**Angiotensin-converting enzyme (ACE), Canis lupus**

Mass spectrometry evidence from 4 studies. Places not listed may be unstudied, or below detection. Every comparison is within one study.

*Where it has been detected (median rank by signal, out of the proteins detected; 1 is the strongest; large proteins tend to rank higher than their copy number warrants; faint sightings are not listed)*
• endothelial colony-forming cells; #200 of 7200 (1 study)
• mammary tumor; #670 of 2000 (1 study)

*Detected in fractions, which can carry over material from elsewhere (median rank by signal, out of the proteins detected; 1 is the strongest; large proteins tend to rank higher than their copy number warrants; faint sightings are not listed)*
• jejunum, mucus; #490 of 3500 (1 study)
• cecum, mucus; #440 of 2700 (1 study)
• duodenum, mucus; #880 of 3300 (1 study)
• distal colon, mucus; #970 of 3600 (1 study)

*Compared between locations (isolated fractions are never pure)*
• SEC fraction 3 (EV-enriched) vs intact CSF [pooled cerebrospinal fluid from dogs]: 34-fold higher (n=3)
• SEC fraction 3 vs SEC fraction 4 [pooled cerebrospinal fluid from dogs]: 7.8-fold higher (n=3)
• SEC fraction 3 vs SEC fraction 5 [pooled cerebrospinal fluid from dogs]: 5-fold higher (n=3)